## DG 16:1_18:3

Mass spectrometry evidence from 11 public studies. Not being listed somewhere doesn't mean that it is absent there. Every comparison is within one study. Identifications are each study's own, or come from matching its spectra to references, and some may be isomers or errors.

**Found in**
liver (Mus musculus) — 4 studies
subcutaneous adipose tissue (Homo sapiens) — 1 study
visceral adipose tissue (Homo sapiens) — 1 study
bone (Homo sapiens) — 1 study
adipose stem cells (Homo sapiens) — 1 study
adrenal gland (Mus musculus) — 1 study
ear skin (Mus musculus) — 1 study
kidney (Mus musculus) — 1 study
small intestine (Mus musculus) — 1 study
white adipose tissue (Mus musculus) — 1 study
liver tumor (Mus musculus) — 1 study
inguinal adipose tissue (Mus musculus) — 1 study
perigonadal adipose tissue (Mus musculus) — 1 study
perigonadal white adipose tissue (Mus musculus) — 1 study
white adipose tissue (Myotis lucifugus) — 1 study

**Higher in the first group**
perigonadal white adipose tissue of adult mice | adipocyte-specific HSL knockout vs control | 4.3× (n=4)